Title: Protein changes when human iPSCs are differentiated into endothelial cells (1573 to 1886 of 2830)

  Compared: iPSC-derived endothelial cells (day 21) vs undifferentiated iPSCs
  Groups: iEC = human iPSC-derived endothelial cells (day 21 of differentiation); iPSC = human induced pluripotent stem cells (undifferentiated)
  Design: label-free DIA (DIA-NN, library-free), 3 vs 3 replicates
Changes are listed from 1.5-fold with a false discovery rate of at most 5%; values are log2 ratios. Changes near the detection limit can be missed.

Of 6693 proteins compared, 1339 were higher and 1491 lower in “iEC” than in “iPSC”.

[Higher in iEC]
  Actin, cytoplasmic 2 (ACTG1)  +1.8
  Alpha-actinin-4 (ACTN4)  +1.8
  Astrocytic phosphoprotein PEA-15 (PEA15)  +1.8
  Alpha-centractin (ACTR1A)  +1.8
  Putative divalent cation/proton antiporter TMEM165 (TMEM165)  +1.8
  Protein disulfide-isomerase (P4HB)  +1.8
  Protein LYRIC (MTDH)  +1.8
  Mitochondrial adenyl nucleotide antiporter SLC25A24 (SLC25A24)  +1.8
  Serpin H1 (SERPINH1)  +1.8
  Phosphatidylinositol 4,5-bisphosphate 3-kinase catalytic subunit alpha isoform (PIK3CA)  +1.8
  Mitochondrial pyruvate carrier 2 (MPC2)  +1.8
  Interferon-induced 35 kDa protein (IFI35)  +1.8
  Keratin, type II cytoskeletal 8 (KRT8)  +1.8
  cAMP-dependent protein kinase type II-alpha regulatory subunit (PRKAR2A)  +1.8
  Signal transducer and activator of transcription 6 (STAT6)  +1.8
  Copper-transporting ATPase 1 (ATP7A)  +1.8
  Synaptic vesicle membrane protein VAT-1 homolog (VAT1)  +1.8
  Vasodilator-stimulated phosphoprotein (VASP)  +1.8
  Golgi integral membrane protein 4 (GOLIM4)  +1.8
  AMP deaminase 2 (AMPD2)  +1.8
  Solute carrier family 25 member 32 (SLC25A32)  +1.8
  Twinfilin-2 (TWF2)  +1.8
  SEC14-like protein 1 (SEC14L1)  +1.8
  Peptidyl-glycine alpha-amidating monooxygenase (PAM)  +1.8
  Protein transport protein Sec61 subunit gamma (SEC61G)  +1.8
  Erbin (ERBIN)  +1.8
  TBC1 domain family member 23 (TBC1D23)  +1.8
  Beta-1,3-glucosyltransferase (B3GLCT)  +1.8
  Dual specificity protein phosphatase 3 (DUSP3)  +1.8
  Receptor expression-enhancing protein 5 (REEP5)  +1.8
  Acidic leucine-rich nuclear phosphoprotein 32 family member B (ANP32B)  +1.8
  Malonate--CoA ligase ACSF3, mitochondrial (ACSF3)  +1.8
  Calcium-independent phospholipase A2-gamma (PNPLA8)  +1.8
  Mesoderm-specific transcript homolog protein (MEST)  +1.7
  FH1/FH2 domain-containing protein 1 (FHOD1)  +1.7
  Protein Niban 1 (NIBAN1)  +1.7
  Mitochondrial fission regulator 1-like (MTFR1L)  +1.7
  Mitochondrial ribosome-associated GTPase 2 (MTG2)  +1.7
  Protein CDV3 homolog (CDV3)  +1.7
  Chondroitin sulfate synthase 2 (CHPF)  +1.7
  Endoplasmic reticulum aminopeptidase 1 (ERAP1)  +1.7
  Macrophage-capping protein (CAPG)  +1.7
  Polyprenol dehydrogenase (DHRSX)  +1.7
  Mapk-regulated corepressor-interacting protein 1 (MCRIP1)  +1.7
  Rab GDP dissociation inhibitor alpha (GDI1)  +1.7
  Probable glutathione peroxidase 8 (GPX8)  +1.7
  WD repeat-containing protein 1 (WDR1)  +1.7
  Retrotransposon Gag-like protein 8C (RTL8C)  +1.7
  Coronin-1C (CORO1C)  +1.7
  ATP-dependent 6-phosphofructokinase, platelet type (PFKP)  +1.7
  Serine protease HTRA2, mitochondrial (HTRA2)  +1.7
  Vesicle-trafficking protein SEC22a (SEC22A)  +1.7
  WD repeat-containing protein 37 (WDR37)  +1.7
  Succinate--CoA ligase [GDP-forming] subunit beta, mitochondrial (SUCLG2)  +1.7
  Corrinoid adenosyltransferase MMAB (MMAB)  +1.7
  Rap guanine nucleotide exchange factor 2 (RAPGEF2)  +1.7
  Kinesin-1 heavy chain (KIF5B)  +1.7
  Formin-like protein 3 (FMNL3)  +1.7
  Golgi-associated PDZ and coiled-coil motif-containing protein (GOPC)  +1.7
  Laminin subunit gamma-1 (LAMC1)  +1.7
  EF-hand calcium-binding domain-containing protein 14 (EFCAB14)  +1.7
  Adapter molecule crk (CRK)  +1.7
  Urokinase plasminogen activator surface receptor (PLAUR)  +1.7
  Methylthioribose-1-phosphate isomerase (MRI1)  +1.7
  Regulator of MON1-CCZ1 complex (RMC1)  +1.7
  Ribosome-binding protein 1 (RRBP1)  +1.7
  Unconventional myosin-IXb (MYO9B)  +1.7
  Dynamin-binding protein (DNMBP)  +1.7
  Actin-related protein 2 (ACTR2)  +1.7
  Protein YIF1B (YIF1B)  +1.7
  Phosphoacetylglucosamine mutase (PGM3)  +1.7
  Translocon-associated protein subunit gamma (SSR3)  +1.7
  Bridging integrator 3 (BIN3)  +1.7
  SH2 domain-containing protein 4A (SH2D4A)  +1.7
  Angiopoietin-related protein 2 (ANGPTL2)  +1.7
  FK506-binding protein 15 (FKBP15)  +1.7
  Krev interaction trapped protein 1 (KRIT1)  +1.7
  Protein phosphatase 1 regulatory subunit 14B (PPP1R14B)  +1.7
  Eukaryotic translation initiation factor 4H (EIF4H)  +1.7
  Cullin-5 (CUL5)  +1.7
  Activating signal cointegrator 1 complex subunit 2 (ASCC2)  +1.7
  Annexin A11 (ANXA11)  +1.7
  Beta-1,4-galactosyltransferase 7 (B4GALT7)  +1.7
  Eukaryotic translation initiation factor 1 (EIF1)  +1.7
  E3 ubiquitin-protein ligase HECW2 (HECW2)  +1.7
  Branched-chain-amino-acid aminotransferase, mitochondrial (BCAT2)  +1.7
  ADP-ribosylation factor GTPase-activating protein 1 (ARFGAP1)  +1.7
  SH2B adapter protein 1 (SH2B1)  +1.7
  Amine oxidase [flavin-containing] A (MAOA)  +1.7
  Intermembrane lipid transfer protein VPS13C (VPS13C)  +1.7
  Adenylate kinase isoenzyme 5 (AK5)  +1.7
  Unconventional myosin-Va (MYO5A)  +1.6
  Solute carrier family 35 member E1 (SLC35E1)  +1.6
  E3 ubiquitin-protein ligase DTX3L (DTX3L)  +1.6
  Bifunctional heparan sulfate N-deacetylase/N-sulfotransferase 1 (NDST1)  +1.6
  Tumor protein p63-regulated gene 1-like protein (TPRG1L)  +1.6
  Drebrin-like protein (DBNL)  +1.6
  Golgi SNAP receptor complex member 2 (GOSR2)  +1.6
  SHC-transforming protein 1 (SHC1)  +1.6
  Inositol 1,4,5-trisphosphate-gated calcium channel ITPR2 (ITPR2)  +1.6
  Carboxypeptidase A4 (CPA4)  +1.6
  Peptidyl-prolyl cis-trans isomerase FKBP1A (FKBP1A)  +1.6
  Protein FAM91A1 (FAM91A1)  +1.6
  Cyclin-dependent kinase 6 (CDK6)  +1.6
  Omega-amidase NIT2 (NIT2)  +1.6
  Serine/threonine-protein kinase MRCK beta (CDC42BPB)  +1.6
  Fructose-2,6-bisphosphatase TIGAR (TIGAR)  +1.6
  DnaJ homolog subfamily C member 13 (DNAJC13)  +1.6
  Cartilage-associated protein (CRTAP)  +1.6
  Electrogenic aspartate/glutamate antiporter SLC25A12, mitochondrial (SLC25A12)  +1.6
  Adenosine 3'-phospho 5'-phosphosulfate transporter 2 (SLC35B3)  +1.6
  Tyrosine-protein kinase FRK (FRK)  +1.6
  Tumor susceptibility gene 101 protein (TSG101)  +1.6
  ADP-ribosylation factor-binding protein GGA1 (GGA1)  +1.6
  Ethanolamine kinase 1 (ETNK1)  +1.6
  Forkhead box protein P1 (FOXP1)  +1.6
  Clathrin coat assembly protein AP180 (SNAP91/PICALM)  +1.6
  Protein transport protein Sec24C (SEC24C)  +1.6
  Mitochondrial chaperone BCS1 (BCS1L)  +1.6
  Protein transport protein Sec24B (SEC24B)  +1.6
  [Pyruvate dehydrogenase [acetyl-transferring]]-phosphatase 1, mitochondrial (PDP1)  +1.6
  Palmitoyltransferase ZDHHC5 (ZDHHC5)  +1.6
  Glutamine-dependent NAD(+) synthetase (NADSYN1)  +1.6
  Band 4.1-like protein 4B (EPB41L4B)  +1.6
  Serine/threonine-protein kinase PAK 2 (PAK2)  +1.6
  Protein S100-A9 (S100A9)  +1.6
  Interleukin-1 receptor-associated kinase 1 (IRAK1)  +1.6
  VPS35 endosomal protein-sorting factor-like (VPS35L)  +1.6
  R3H domain-containing protein 4 (R3HDM4)  +1.6
  Mitogen-activated protein kinase kinase kinase kinase 5 (MAP4K5)  +1.6
  BCL2/adenovirus E1B 19 kDa protein-interacting protein 2 (BNIP2)  +1.6
  Dedicator of cytokinesis protein 6 (DOCK6)  +1.6
  TBC1 domain family member 22A (TBC1D22A)  +1.6
  PDZ and LIM domain protein 1 (PDLIM1)  +1.6
  STARD3 N-terminal-like protein (STARD3NL)  +1.6
  Engulfment and cell motility protein 2 (ELMO2)  +1.6
  Actin-related protein 3 (ACTR3)  +1.6
  Mitogen-activated protein kinase 3 (MAPK3)  +1.6
  WAS protein family homolog 6 (WASH6P)  +1.6
  6-phosphogluconolactonase (PGLS)  +1.6
  Kinesin heavy chain isoform 5C (KIF5C/KIF5B)  +1.6
  Inosine-5'-monophosphate dehydrogenase 1 (IMPDH1)  +1.6
  E3 ubiquitin-protein ligase RNF169 (RNF169)  +1.6
  Lysosomal phospholipase A and acyltransferase (PLA2G15)  +1.6
  Sodium/hydrogen exchanger 1 (SLC9A1)  +1.6
  ATP-dependent DNA helicase Q1 (RECQL)  +1.6
  Glycogenin-1 (GYG1)  +1.5
  RNA-binding motif, single-stranded-interacting protein 1 (RBMS1)  +1.5
  3-ketoacyl-CoA thiolase, peroxisomal (ACAA1)  +1.5
  Quinone oxidoreductase PIG3 (TP53I3)  +1.5
  Ubiquitin domain-containing protein 1 (UBTD1)  +1.5
  Abl interactor 1 (ABI1)  +1.5
  FYVE and coiled-coil domain-containing protein 1 (FYCO1)  +1.5
  ADP-ribosylation factor-like protein 8A (ARL8A/ARL8B)  +1.5
  Sorting nexin-19 (SNX19)  +1.5
  Sodium-dependent phosphate transporter 2 (SLC20A2)  +1.5

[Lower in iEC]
  Threonine--tRNA ligase, mitochondrial (TARS2)  -1.8
  F-box only protein 11 (FBXO11)  -1.7
  Fatty acyl-CoA reductase 1 (FAR1)  -1.7
  Testis-expressed protein 10 (TEX10)  -1.7
  Peroxisomal ATPase PEX1 (PEX1)  -1.7
  Msx2-interacting protein (SPEN)  -1.7
  Unhealthy ribosome biogenesis protein 2 homolog (URB2)  -1.7
  p21-activated protein kinase-interacting protein 1 (PAK1IP1)  -1.7
  WD repeat-containing protein 89 (WDR89)  -1.7
  M-phase phosphoprotein 8 (MPHOSPH8)  -1.7
  DNA ligase 3 (LIG3)  -1.7
  Death domain-associated protein 6 (DAXX)  -1.7
  WD repeat-containing protein 36 (WDR36)  -1.7
  Ribosomal L1 domain-containing protein 1 (RSL1D1)  -1.7
  Zinc finger and BTB domain-containing protein 2 (ZBTB2)  -1.7
  Insulin receptor (INSR)  -1.7
  Dual specificity mitogen-activated protein kinase kinase 6 (MAP2K6)  -1.7
  DNA polymerase epsilon subunit 3 (POLE3)  -1.7
  Leucine-rich repeats and immunoglobulin-like domains protein 1 (LRIG1)  -1.7
  Zinc finger CCCH domain-containing protein 13 (ZC3H13)  -1.7
  Coiled-coil domain-containing protein 86 (CCDC86)  -1.7
  Nucleolar MIF4G domain-containing protein 1 (NOM1)  -1.7
  Nucleolar GTP-binding protein 2 (GNL2)  -1.7
  FYVE, RhoGEF and PH domain-containing protein 4 (FGD4)  -1.7
  WD repeat-containing protein 3 (WDR3)  -1.7
  RNA-binding motif protein, X chromosome (RBMX/RBMXL1)  -1.7
  Leucine-rich repeat and WD repeat-containing protein 1 (LRWD1)  -1.7
  Activator of basal transcription 1 (ABT1)  -1.7
  Isobutyryl-CoA dehydrogenase, mitochondrial (ACAD8)  -1.7
  Transcription initiation factor TFIID subunit 3 (TAF3)  -1.7
  Serine/arginine-rich splicing factor 7 (SRSF7)  -1.7
  18S rRNA (guanine-N(7))-methyltransferase (BUD23)  -1.7
  Splicing factor, arginine/serine-rich 19 (SCAF1)  -1.7
  Protein virilizer homolog (VIRMA)  -1.7
  ATP-dependent RNA helicase DDX24 (DDX24)  -1.7
  DNA/RNA-binding protein KIN17 (KIN)  -1.7
  Surfeit locus protein 6 (SURF6)  -1.7
  Threonylcarbamoyladenosine tRNA methylthiotransferase (CDKAL1)  -1.7
  Structural maintenance of chromosomes flexible hinge domain-containing protein 1 (SMCHD1)  -1.7
  Protein AATF (AATF)  -1.7
  Nucleolar complex protein 4 homolog (NOC4L)  -1.7
  Cleavage and polyadenylation specificity factor subunit 1 (CPSF1)  -1.7
  Protein Aster-B (GRAMD1B/GRAMD1A)  -1.7
  tRNA-dihydrouridine(47) synthase [NAD(P)(+)]-like (DUS3L)  -1.7
  Exosome complex component CSL4 (EXOSC1)  -1.7
  Eukaryotic initiation factor 4A-III (EIF4A3)  -1.7
  Thiamine transporter 1 (SLC19A2)  -1.7
  Neural cell adhesion molecule L1 (L1CAM)  -1.7
  U4/U6.U5 small nuclear ribonucleoprotein 27 kDa protein (SNRNP27)  -1.7
  INO80 complex subunit C (INO80C)  -1.7
  Ribosomal RNA small subunit methyltransferase NEP1 (EMG1)  -1.7
  Protein angel homolog 2 (ANGEL2)  -1.7
  U3 small nucleolar RNA-interacting protein 2 (RRP9)  -1.7
  Plastin-1 (PLS1)  -1.7
  U3 small nucleolar RNA-associated protein NOL7 (NOL7)  -1.7
  Sterol regulatory element-binding protein cleavage-activating protein (SCAP)  -1.7
  Mitochondrial 2-oxodicarboxylate carrier (SLC25A21)  -1.7
  ATP-dependent RNA helicase DDX50 (DDX50)  -1.7
  CUGBP Elav-like family member 1 (CELF1)  -1.7
  Cell growth-regulating nucleolar protein (LYAR)  -1.7
  Plakophilin-2 (PKP2)  -1.7
  Putative RNA-binding protein Luc7-like 1 (LUC7L)  -1.7
  Ubiquitin-associated domain-containing protein 2 (UBAC2)  -1.7
  Lysosomal-associated transmembrane protein 4A (LAPTM4A)  -1.6
  Ribonucleoside-diphosphate reductase large subunit (RRM1)  -1.6
  2-iminobutanoate/2-iminopropanoate deaminase (RIDA)  -1.6
  Poly(A)-specific ribonuclease PARN (PARN)  -1.6
  Retinoic acid receptor RXR-beta (RXRB)  -1.6
  Mortality factor 4-like protein 2 (MORF4L2/MORF4L1)  -1.6
  Polyadenylate-binding protein 2 (PABPN1)  -1.6
  BRCA2-interacting transcriptional repressor EMSY (EMSY)  -1.6
  Exosome complex component RRP41 (EXOSC4)  -1.6
  Transcriptional regulator Kaiso (ZBTB33)  -1.6
  Bifunctional 3'-5' exonuclease/ATP-dependent helicase WRN (WRN)  -1.6
  Lethal(3)malignant brain tumor-like protein 3 (L3MBTL3)  -1.6
  Heterogeneous nuclear ribonucleoprotein L (HNRNPL)  -1.6
  Transducin beta-like protein 3 (TBL3)  -1.6
  RNA-binding protein 6 (RBM6)  -1.6
  E3 SUMO-protein ligase NSE2 (NSMCE2)  -1.6
  Peptidyl-prolyl cis-trans isomerase G (PPIG)  -1.6
  Zinc finger MYND domain-containing protein 11 (ZMYND11)  -1.6
  Paraspeckle component 1 (PSPC1)  -1.6
  U3 small nucleolar ribonucleoprotein protein IMP4 (IMP4)  -1.6
  sn-1-specific diacylglycerol lipase ABHD11 (ABHD11)  -1.6
  Chromatin target of PRMT1 protein (CHTOP)  -1.6
  ATP-dependent RNA helicase DDX39A (DDX39A/DDX39B)  -1.6
  DNA-directed RNA polymerase, mitochondrial (POLRMT)  -1.6
  Myb-binding protein 1A (MYBBP1A)  -1.6
  Mediator of RNA polymerase II transcription subunit 25 (MED25)  -1.6
  Interferon-stimulated 20 kDa exonuclease-like 2 (ISG20L2)  -1.6
  Lysophosphatidylcholine acyltransferase 1 (LPCAT1)  -1.6
  Retinoblastoma-binding protein 5 (RBBP5)  -1.6
  Roquin-1 (RC3H1)  -1.6
  ATP-dependent RNA helicase A (DHX9)  -1.6
  Serine/arginine-rich splicing factor 9 (SRSF9)  -1.6
  Acyl-CoA 6-desaturase (FADS2)  -1.6
  High mobility group protein HMG-I/HMG-Y (HMGA1)  -1.6
  DNA polymerase iota (POLI)  -1.6
  Protein LTV1 homolog (LTV1)  -1.6
  Ribosome production factor 2 homolog (RPF2)  -1.6
  pre-mRNA 3' end processing protein WDR33 (WDR33)  -1.6
  Lysine-specific demethylase 5A (KDM5A)  -1.6
  Bromodomain-containing protein 2 (BRD2)  -1.6
  Basal cell adhesion molecule (BCAM)  -1.6
  Centrosomal protein of 131 kDa (CEP131)  -1.6
  Replication protein A 14 kDa subunit (RPA3)  -1.6
  F-actin-uncapping protein LRRC16A (CARMIL1)  -1.6
  28S rRNA (cytosine(4447)-C(5))-methyltransferase (NOP2)  -1.6
  Gamma-enolase (ENO2)  -1.6
  Ribosomal protein uL30-like (RPL7L1)  -1.6
  RING-type E3 ubiquitin-protein ligase PPIL2 (PPIL2)  -1.6
  Syntaxin-binding protein 4 (STXBP4)  -1.6
  Exosome RNA helicase MTR4 (MTREX)  -1.6
  Serine/threonine-protein kinase PAK 4 (PAK4)  -1.6
  Transmembrane protein 237 (TMEM237)  -1.6
  Major facilitator superfamily domain-containing protein 3 (MFSD3)  -1.6
  ATP-dependent RNA helicase DDX51 (DDX51)  -1.6
  Non-histone chromosomal protein HMG-14 (HMGN1)  -1.6
  Plexin-B1 (PLXNB1)  -1.6
  Stearoyl-CoA desaturase (SCD)  -1.6
  Histone acetyltransferase KAT8 (KAT8)  -1.6
  Zinc finger CCCH domain-containing protein 14 (ZC3H14)  -1.6
  Heterogeneous nuclear ribonucleoprotein M (HNRNPM)  -1.6
  Guanine nucleotide-binding protein-like 3 (GNL3)  -1.6
  Neugrin (NGRN)  -1.6
  DNA-directed RNA polymerases I and III subunit RPAC2 (POLR1D)  -1.6
  F-box only protein 28 (FBXO28)  -1.6
  Small nuclear ribonucleoprotein Sm D2 (SNRPD2)  -1.6
  Ribosome biogenesis protein BRX1 homolog (BRIX1)  -1.6
  Small nuclear ribonucleoprotein F (SNRPF)  -1.5
  Inhibitor of growth protein 1 (ING1)  -1.5
  Bystin (BYSL)  -1.5
  Pumilio homolog 3 (PUM3)  -1.5
  DNA repair protein complementing XP-C cells (XPC)  -1.5
  Dipeptidyl peptidase 1 (CTSC)  -1.5
  Serine/threonine-protein phosphatase 2A regulatory subunit B'' subunit gamma (PPP2R3C)  -1.5
  CaM kinase-like vesicle-associated protein (CAMKV)  -1.5
  Pinin (PNN)  -1.5
  Putative RNA-binding protein 15B (RBM15B)  -1.5
  Phosphatidate phosphatase LPIN2 (LPIN2)  -1.5
  Ribosomal RNA processing protein 1 homolog A (RRP1)  -1.5
  Protein SON (SON)  -1.5
  Protein Wiz (WIZ)  -1.5
  ATP-binding cassette sub-family C member 5 (ABCC5)  -1.5
  Signal recognition particle 9 kDa protein (SRP9)  -1.5
  Inositol hexakisphosphate kinase 1 (IP6K1)  -1.5
  Splicing factor, proline- and glutamine-rich (SFPQ)  -1.5
  Coiled-coil domain-containing protein 134 (CCDC134)  -1.5
  Exportin-2 (CSE1L)  -1.5
  Neuroguidin (NGDN)  -1.5
  Protein SCAF11 (SCAF11)  -1.5
  DNA-directed RNA polymerase I subunit RPA43 (POLR1F)  -1.5
  Selenocysteine insertion sequence-binding protein 2 (SECISBP2)  -1.5
  DNA-directed RNA polymerase II subunit RPB1 (POLR2A)  -1.5
  E3 ubiquitin-protein ligase RING1 (RING1/RNF2)  -1.5
  U3 small nucleolar RNA-associated protein 14 homolog A (UTP14A)  -1.5
  Double-stranded RNA-specific adenosine deaminase (ADAR)  -1.5
  PHD finger protein 6 (PHF6)  -1.5